== CEN, Protein CENTRORADIALIS-like, Arabidopsis thaliana ==

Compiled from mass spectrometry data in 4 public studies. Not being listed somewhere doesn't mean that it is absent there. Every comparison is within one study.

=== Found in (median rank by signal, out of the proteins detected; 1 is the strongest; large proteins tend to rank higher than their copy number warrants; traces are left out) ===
- root | no. 3100 of 7800 (2 studies, 2600 to 3600)
- seedling | no. 4100 of 6100 (1 study)

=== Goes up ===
- 300 mM mannitol vs control, 6 h, in roots of Arabidopsis thaliana Col-0 seedlings: 2.1-fold (n=4)
- 150 mM NaCl vs control, 12 h, in roots of Arabidopsis thaliana Col-0 seedlings: 2.4-fold (n=4)
- 300 mM mannitol vs control, 24 h, in roots of Arabidopsis thaliana Col-0 seedlings: 2-fold (n=4)
- carbon starvation vs control with carbon, in Arabidopsis thaliana Col-0 plants: 1.5-fold (n=4)
- carbon starvation vs control with carbon, in atg5 knockout, in Arabidopsis thaliana plants: 1.6-fold (n=4)
- carbon starvation vs control with carbon, in atg7 knockout, in Arabidopsis thaliana plants: 1.8-fold (n=4)
- carbon starvation vs control with carbon, in atg8 nine-gene mutant, in Arabidopsis thaliana plants: 1.7-fold (n=4)